PLB1 (Phospholipase B1, membrane-associated), Homo sapiens

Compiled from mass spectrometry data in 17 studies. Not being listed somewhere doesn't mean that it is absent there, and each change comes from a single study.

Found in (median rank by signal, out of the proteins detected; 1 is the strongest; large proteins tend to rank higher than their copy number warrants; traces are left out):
  feces (microbial community with Homo sapiens) [rank 110 of 180 (1 study)]
  sweat [rank 280 of 920 (2 studies)]
  stool [rank 250 of 370 (1 study)]
  feces [rank 380 of 610 (1 study)]
  stratum corneum [rank 1000 of 3500 (1 study)]
  AGS cells [rank 2100 of 5200 (2 studies, 2000 to 2200)]
  fibroblastic foci [rank 1800 of 2700 (1 study)]
  trophectoderm-like cells [rank 4300 of 8600 (1 study)]
  organotypic epidermis [rank 4500 of 6700 (1 study)]
  HCT116 cells [rank 5100 of 8300 (1 study)]
  LS1034 cells [rank 5400 of 7900 (1 study)]

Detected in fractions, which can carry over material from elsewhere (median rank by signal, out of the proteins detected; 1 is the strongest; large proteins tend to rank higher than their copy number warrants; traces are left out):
  amniotic fluid, extracellular vesicles [rank 610 of 4100 (2 studies, 260 to 960)]

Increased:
  abrocitinib 4 weeks vs before treatment, lesional skin [skin tape strips from adults with moderate-to-severe atopic dermatitis, abrocitinib arm]: 3.1x (n=11)

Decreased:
  iPSC 201B7 vs parental dermal fibroblasts [human induced pluripotent stem cells 201B7 vs human dermal fibroblasts HDF1388 in culture]: quantified only in Fibroblasts (n=3)